## ADO, 2-aminoethanethiol dioxygenase in Homo sapiens (entries 1 to 227 of 455)

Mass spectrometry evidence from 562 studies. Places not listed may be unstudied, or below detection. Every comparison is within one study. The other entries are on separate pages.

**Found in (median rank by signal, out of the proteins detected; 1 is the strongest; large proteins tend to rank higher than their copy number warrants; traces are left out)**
• perirhinal cortex: #500 of 4900 (1 study)
• iPSC-derived dopaminergic neurons: #1200 of 8800 (1 study)
• SEM cells: #1100 of 8100 (1 study)
• frontal cortex: #1000 of 5500 (2 studies, 950 to 1100)
• CA1 region of hippocampus: #1200 of 5300 (1 study)
• Ishikawa cells: #1500 of 6800 (1 study)
• articular chondrocytes: #1500 of 7200 (1 study)
• iPSC-derived neurons: #1500 of 6900 (5 studies, 1100 to 3000)
• KM12C cells: #1600 of 6800 (1 study)
• entorhinal cortex: #1300 of 4800 (1 study)
• 2-cell embryo: #1500 of 6100 (1 study)
• MD55A3 cells: #1800 of 7700 (1 study)
• MelJuSo cells: #1600 of 6700 (1 study)
• KM12SM cells: #1700 of 6700 (1 study)
• OECM-1 cells: #1700 of 6700 (1 study)
• choroid plexus organoids: #1700 of 6300 (1 study)
• brain: #1500 of 4900 (4 studies, 1200 to 2600)
• BLM cells: #1900 of 7700 (1 study)
• midbrain organoids: #1800 of 6300 (1 study)
• cerebral cortex: #1700 of 5500 (4 studies, 580 to 2800)
• PC-3 cells: #1900 of 6400 (7 studies, 460 to 5100)
• spleen: #1400 of 3200 (1 study)
• skin tumor: #2000 of 6500 (1 study)
• white matter: #1500 of 3600 (3 studies, 1400 to 3100)
• germinal vesicle oocytes: #2000 of 6000 (1 study)
• hippocampal graft (Homo sapiens with Mus musculus): #2200 of 7600 (1 study)
• prefrontal cortex: #1800 of 5100 (2 studies, 950 to 2700)
• SK-MEL-147 cells: #2300 of 8000 (1 study)
• mobilized peripheral blood CD34+ cells: #2400 of 8300 (1 study)
• leukemic stem/progenitor cells: #2300 of 7800 (1 study)
• induced neurons: #2300 of 7600 (3 studies, 1300 to 3400)
• breast tumor: #2200 of 6700 (1 study)
• SK-MEL-2 cells: #2200 of 6600 (1 study)
• glioblastoma cells: #2200 of 6400 (5 studies, 1400 to 4500)
• induced pluripotent stem cells: #2500 of 7900 (10 studies, middle half 2300 to 3400)
• OMM2.5 cells: #1600 of 3400 (1 study)
• temporal cortex: #2000 of 5300 (1 study)
• chronic lymphocytic leukemia cells: #1700 of 3800 (3 studies, 1400 to 1800)
• differentiated neural progenitor cells: #2200 of 5900 (1 study)
• pluripotent stem cells: #2100 of 5600 (1 study)
• lymphoma cell lines: #2700 of 9100 (1 study)
• medulloblastoma: #2500 of 7700 (2 studies, 2000 to 3000)
• JeKo-1 cells: #2100 of 5500 (1 study)
• U1 cells (Homo sapiens with Human immunodeficiency virus 1): #2300 of 6400 (1 study)
• luminal progenitor cells: #2200 of 5800 (1 study)
• MFM223 and MDA-MB-231 cells: #2500 of 6900 (1 study)
• gingival fibroblasts (Homo sapiens with Human alphaherpesvirus 1): #2200 of 5200 (1 study)
• mature monocyte-derived dendritic cells: #1900 of 3800 (1 study)
• SK-N-BE(2) cells: #2400 of 6600 (2 studies, 2100 to 2800)
• hippocampus: #2000 of 4200 (3 studies, 910 to 2000)
• prostate cancer cells: #3000 of 9600 (1 study)
• prostate tumor orthograft (Homo sapiens with Mus musculus): #1700 of 3000 (1 study)
• HL-60 cells: #2100 of 4600 (2 studies, 1900 to 2300)
• right atrium: #2300 of 5200 (2 studies, 2000 to 2500)
• neural stem cells: #2900 of 8400 (2 studies, 2200 to 3500)
• cerebellum: #1900 of 3700 (2 studies, 1800 to 2100)
• SK-N-SH cells (Homo sapiens with Severe acute respiratory syndrome coronavirus 2): #2200 of 4600 (1 study)
• CHME3 cells: #2000 of 3800 (1 study)
• HK-2 cells (Homo sapiens with Severe acute respiratory syndrome coronavirus 2): #2100 of 4300 (1 study)
• OPM-2 cells: #2900 of 8100 (1 study)
• hepatic progenitor cells: #1800 of 3400 (1 study)
• T24 cells: #2500 of 6100 (2 studies, 1300 to 3700)
• pancreatic neuroendocrine neoplasm: #2700 of 7000 (1 study)
• SW620 cells: #2600 of 6800 (3 studies, 1300 to 3600)
• BT-474 cells: #2500 of 6100 (3 studies, 2300 to 4300)
• SH-SY5Y cells: #2800 of 7500 (11 studies, middle half 2400 to 3200)
• H9 embryonic stem cells: #2200 of 4600 (1 study)
• HEK293 Flp-In cells: #3000 of 8400 (1 study)
• QBI-293 cells: #2700 of 7000 (1 study)
• GSC456 glioblastoma stem cells: #2700 of 7000 (1 study)
• dermal fibroblasts: #2600 of 6100 (4 studies, 2000 to 4300)
• cardiac organoids: #2700 of 6600 (1 study)
• mature monocyte-derived dendritic cells (Homo sapiens with human herpesvirus 1): #2000 of 3800 (1 study)
• iPSC-derived retinal pigment epithelium: #2900 of 7600 (1 study)
• medulloblastoma tumor: #3000 of 8300 (1 study)
• iPSC-derived macrophages: #2000 of 3700 (3 studies, 2000 to 6300)
• iPSC-derived astrocytes: #2800 of 6900 (2 studies, 1900 to 3700)
• liver metastasis: #2800 of 7000 (1 study)
• hESC-derived organoids: #2900 of 7200 (1 study)
• premotor cortex: #2100 of 3700 (1 study)
• PSN1 cells: #3200 of 8900 (1 study)
• lung: #3200 of 8800 (3 studies, 2700 to 3800)
• A375 cells: #2700 of 6500 (8 studies, middle half 2700 to 3100)
• Ewing sarcoma xenograft tumors (Homo sapiens with Mus musculus): #2500 of 5600 (1 study)
• MV4-11 cells: #2900 of 7400 (3 studies, 2200 to 3200)
• Kasumi-1 cells: #2300 of 4500 (3 studies, 1800 to 3900)
• brainstem: #2200 of 4000 (1 study)
• pleura: #2600 of 5500 (1 study)
• HCCLM3 cells: #2600 of 5800 (1 study)
• SiHa cells (Homo sapiens with Human papillomavirus type 16): #2100 of 3900 (1 study)
• brain endothelial cells: #3200 of 8500 (1 study)
• pancreatic cancer cell lines: #2000 of 3500 (1 study)
• jejunal mucosa: #2800 of 6400 (1 study)
• bone marrow plasma cells: #2400 of 4900 (2 studies, 2300 to 2500)
• RKO cells: #2900 of 7000 (3 studies, 2700 to 3500)
• aortic endothelial cells: #3200 of 8600 (1 study)
• A2780 cells: #2700 of 6100 (4 studies, 1500 to 3300)
• granulosa cells: #2600 of 5700 (1 study)
• HEK293 cells: #2900 of 7100 (28 studies, middle half 2600 to 3400)
• cerebral organoids: #2900 of 6800 (4 studies, 1200 to 3700)
• cancer cell lines: #3000 of 7300 (1 study)
• hTERT RPE-1 cells: #3100 of 7800 (2 studies, 2800 to 3300)
• CD34+ hematopoietic stem/progenitor cells: #2900 of 7000 (1 study)
• bone marrow mesenchymal stromal cells: #2700 of 5800 (1 study)
• BE(2)-C cells: #3000 of 7400 (1 study)
• MDA-MB-231 cells: #2700 of 5900 (19 studies, middle half 2500 to 3700)
• melanoma: #3000 of 7300 (3 studies, 3000 to 4400)
• HEK293A cells: #2300 of 4400 (1 study)
• SK-MEL-28 cells: #3700 of 11000 (1 study)
• embryonic stem cells: #3200 of 8100 (4 studies, 2800 to 4600)
• U937 cells: #2800 of 6400 (3 studies, 2300 to 3500)
• neural progenitor cells: #2900 of 6500 (2 studies, 2000 to 3700)
• lung endothelial cells: #3300 of 8500 (1 study)
• microglia: #3000 of 7200 (1 study)
• substantia nigra: #2500 of 5000 (2 studies, 2400 to 2700)
• VL-17A cells: #2800 of 6100 (1 study)
• glioma stem cells: #3300 of 8500 (2 studies)
• A375R cells: #2700 of 5600 (1 study)
• colorectal cancer organoid cells: #2000 of 3000 (1 study)
• pancreatic tumor: #3300 of 8200 (2 studies, 2300 to 4200)
• left atrium: #2600 of 5300 (1 study)
• SaOS-2 cells: #2600 of 5400 (2 studies, 2000 to 3300)
• brain organoids (Homo sapiens with Oropouche virus): #2600 of 5200 (1 study)
• HCT-15 cells: #2800 of 5900 (2 studies, 2100 to 3400)
• iPSC-derived neural cells: #3300 of 8300 (1 study)
• SK-N-BE(2) cells (Homo sapiens with Human alphaherpesvirus 3): #2700 of 5600 (1 study)
• telencephalic organoids: #2800 of 5900 (1 study)
• BT-549 cells: #3000 of 7000 (3 studies, 2600 to 4200)
• NCI-H1975 cells: #3200 of 7900 (1 study)
• SW480 cells: #3300 of 8200 (4 studies, 2500 to 4900)
• blood outgrowth endothelial cells: #3300 of 8300 (1 study)
• 22Rv1 cells: #2700 of 5600 (6 studies, 2100 to 4100)
• kidney endothelial cells: #3400 of 8500 (1 study)
• Merkel cell carcinoma xenograft tumor (Homo sapiens with Mus musculus): #3800 of 11000 (1 study)
• motor cortex: #2000 of 3000 (1 study)
• pancreatic islets: #2800 of 5800 (2 studies, 2000 to 3600)
• liver endothelial cells: #3400 of 8400 (1 study)
• cardiac endothelial cells: #3400 of 8400 (1 study)
• LS180 cells: #3800 of 11000 (1 study)
• Flp-In T-REx 293 cells: #3400 of 8300 (1 study)
• HFFF-TERT fibroblasts (Homo sapiens with Human betaherpesvirus 5): #3200 of 7800 (1 study)
• LNCaP AI cells: #3000 of 6700 (1 study)
• left ventricle: #2600 of 5000 (3 studies, 1500 to 3300)
• ovarian tumor: #3300 of 8100 (2 studies, 3200 to 3500)
• hepatocyte-like cells: #2100 of 3300 (1 study)
• peripheral blood mononuclear cells: #2900 of 6300 (3 studies, 2200 to 3500)
• T47D cells: #2800 of 5900 (3 studies, 2300 to 4300)
• Huh7 cells: #3200 of 7600 (7 studies, 2600 to 4500)
• mesenchymal stem cells: #3100 of 6900 (2 studies, 2900 to 3300)
• AML cells: #2800 of 5700 (2 studies, 2600 to 3000)
• NB1 cells: #3400 of 8300 (2 studies, 3300 to 3500)
• giant cell tumor of bone cells: #3100 of 7000 (1 study)
• HEK293T cells: #3200 of 7000 (19 studies, middle half 2400 to 3700)
• monocyte-derived macrophages: #2900 of 5800 (4 studies, 1100 to 3700)
• MOLM-13 cells: #3100 of 6600 (2 studies, 2000 to 4100)
• K562 cells: #3200 of 7100 (15 studies, middle half 2700 to 3900)
• T cells: #2700 of 5300 (2 studies, 2300 to 3200)
• interventricular septum: #2800 of 5400 (1 study)
• MRC-5 cells: #2600 of 4700 (2 studies, 2000 to 3300)
• Jurkat cells: #3300 of 7500 (8 studies, middle half 2900 to 3500)
• Flp-In 293 cells: #3300 of 7700 (1 study)
• cholangiocytes: #3300 of 7500 (1 study)
• prostate cancer organoids: #3200 of 7100 (1 study)
• colon: #2900 of 5800 (2 studies, 2600 to 3200)
• SK-OV-3 cells: #2500 of 4400 (2 studies, 2500 to 2600)
• Calu-3 cells (Homo sapiens with Severe acute respiratory syndrome coronavirus 2): #3300 of 7400 (3 studies, 3200 to 4200)
• H441 cells: #3400 of 7700 (2 studies, 2400 to 4400)
• neurons: #2900 of 5800 (1 study)
• NCI-H660 cells: #3800 of 9500 (1 study)
• iPSC-derived midbrain dopaminergic neurons: #3200 of 6800 (2 studies, 3000 to 3400)
• skeletal muscle: #2700 of 4900 (2 studies, 2700 to 2800)
• IMR-90 cells: #3400 of 7500 (1 study)
• Hs 578T cells: #2900 of 5500 (1 study)
• CD8+ CAR-T cells: #3100 of 6400 (1 study)
• patient-derived glioblastoma cells: #2500 of 4100 (1 study)
• kidney cortex: #3100 of 6200 (1 study)
• MM.1S cells: #3100 of 6400 (6 studies, 2300 to 4700)
• A549 cells: #3400 of 7300 (13 studies, middle half 3000 to 3900)
• pancreatic duct-like organoids: #2800 of 5000 (2 studies, 2500 to 3000)
• mammary xenograft tumor (Homo sapiens with Mus musculus): #3500 of 8100 (1 study)
• lung tumor: #3300 of 6800 (2 studies, 2300 to 4200)
• LNCaP cells: #3200 of 6600 (3 studies, 2700 to 3400)
• MCF-7 cells: #3400 of 7200 (11 studies, middle half 3000 to 4500)
• meibomian gland carcinoma cells: #2400 of 3800 (1 study)
• stem cell-derived islets: #2700 of 4700 (1 study)
• exocrine pancreas: #3000 of 5800 (2 studies, 3000 to 3100)
• neuroblastoma cells: #2500 of 3800 (1 study)
• OE19 cells: #2300 of 3200 (1 study)
• DAOY cells: #3300 of 7000 (1 study)
• A549 cells (Homo sapiens with Influenza A virus): #3700 of 8600 (3 studies, 2700 to 4300)
• kidney tubulointerstitium: #3300 of 6800 (1 study)
• blastocyst: #3000 of 5800 (1 study)
• NCI-H2030 cells: #3600 of 7900 (1 study)
• double-positive cells: #3100 of 5800 (1 study)
• H460 cells: #3300 of 6500 (1 study)
• pericytes (Homo sapiens with Severe acute respiratory syndrome coronavirus 2): #3300 of 6500 (1 study)
• cervical squamous cell carcinoma cells: #3200 of 6300 (1 study)
• kidney tubules: #2900 of 5000 (1 study)
• pericytes (Homo sapiens with Human immunodeficiency virus 1 with Severe acute respiratory syndrome coronavirus 2): #3300 of 6500 (1 study)
• HT-1080 cells: #3700 of 8200 (3 studies, 2900 to 3700)
• PANC-1 cells: #3600 of 7800 (3 studies, 2600 to 3900)
• KMS-34 cells: #2800 of 4700 (1 study)
• endothelial colony forming cells: #3700 of 8300 (1 study)
• HAP1 cells: #3400 of 7100 (9 studies, middle half 2300 to 4200)
• SUM159PT cells: #3200 of 6000 (4 studies, 2400 to 3900)
• Caco-2 cells (Homo sapiens with Severe acute respiratory syndrome coronavirus 2): #3500 of 7400 (1 study)
• LX-2 cells: #3500 of 7300 (2 studies, 3200 to 3800)
• umbilical vein endothelial cells: #3300 of 6500 (1 study)
• thoracic aorta: #3400 of 6800 (1 study)
• trophectoderm-like cells: #3800 of 8600 (1 study)
• breast: #3400 of 6600 (2 studies, 2900 to 3900)
• tonsil: #2900 of 5000 (1 study)
• cortical organoids: #2900 of 4900 (3 studies, 1800 to 3200)
• head and neck squamous cell carcinoma tumor: #4000 of 9200 (1 study)
• myotubes: #2900 of 4800 (1 study)
• SNU-C5 cells (Homo sapiens with Escherichia coli): #4000 of 9100 (1 study)
• U2OS cells: #3700 of 7600 (7 studies, 2500 to 4700)
• THP-1 macrophages: #3100 of 5500 (5 studies, 2300 to 3700)
• EA.hy926 cells: #3700 of 7900 (2 studies, 2600 to 4900)
• MRC-5 cells (Homo sapiens with Simian adenovirus Y25 with Severe acute respiratory syndrome coronavirus 2): #3200 of 5900 (1 study)
• SCC13 cells: #2800 of 4400 (1 study)
• 293T cells (Homo sapiens with Severe acute respiratory syndrome coronavirus 2): #3700 of 7600 (1 study)
• synovial fibroblasts: #3300 of 6000 (1 study)
• HUVEC: #4000 of 8900 (2 studies, 3400 to 4600)
• pericytes: #3400 of 6500 (1 study)
• Caco-2 cells: #3500 of 6800 (3 studies, 2600 to 3700)
• RC-K8 cells: #3800 of 7800 (1 study)